== TG 20:5_42:5 ==

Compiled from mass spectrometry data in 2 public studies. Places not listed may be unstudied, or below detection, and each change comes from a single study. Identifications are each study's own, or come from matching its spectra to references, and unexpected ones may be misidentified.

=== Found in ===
- liver (Mus musculus) — 1 study
- liver tumor (Mus musculus) — 1 study

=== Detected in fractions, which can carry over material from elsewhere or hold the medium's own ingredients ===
- SH-SY5Y cells, endolysosomes (Homo sapiens) — 1 study

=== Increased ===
- tumor vs adjacent liver, high fat diet with diethylnitrosamine [hepatocellular carcinoma tumor tissue of adult male C57BL/6N mice vs liver of adult male C57BL/6N mice]: 4.9× (n=4)